Title: Regulator of chromosome condensation (RCC1) in Equus caballus [A0A5F5PSC0]

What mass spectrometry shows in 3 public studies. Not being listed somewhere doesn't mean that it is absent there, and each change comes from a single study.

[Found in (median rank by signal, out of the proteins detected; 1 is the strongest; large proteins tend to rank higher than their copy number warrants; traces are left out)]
- endometrium — #940 of 2000 (1 study)
- myofibroblasts — #2000 of 3200 (1 study)
- superficial digital flexor tendon — #2600 of 4600 (1 study)
- common digital extensor tendon — #2500 of 3800 (1 study)